## Hsph1 Heat shock protein 105 kDa, Cricetulus griseus

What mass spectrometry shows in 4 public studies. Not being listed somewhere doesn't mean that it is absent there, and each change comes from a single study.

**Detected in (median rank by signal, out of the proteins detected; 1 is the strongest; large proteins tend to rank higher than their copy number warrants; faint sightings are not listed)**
CHO cells: #83 of 1100 (1 study)
V79 cells: #150 of 2200 (1 study)
CHO-K1 cells: #100 of 820 (2 studies, 72 to 130)